## Serine/threonine-protein phosphatase (ppp1caa), Danio rerio [Q6NSN6]

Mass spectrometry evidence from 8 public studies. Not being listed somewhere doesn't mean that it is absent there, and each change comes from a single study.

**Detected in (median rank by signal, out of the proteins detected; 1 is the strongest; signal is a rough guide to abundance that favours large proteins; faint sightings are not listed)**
- larval trunk — #650 of 5700 (1 study)
- endothelial cells — #890 of 2000 (1 study)
- embryo — #1100 of 2700 (2 studies, 570 to 1600)
- eye — #1100 of 2700 (1 study)
- PAC2 cells — #2000 of 6400 (1 study)
- atrium — #2100 of 5300 (1 study)
- liver — #2100 of 5200 (1 study)
- ventricle — #2300 of 5000 (1 study)

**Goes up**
- bbs1 knockout vs wild type, in whole eyes of adult zebrafish: 2.2× (n=4)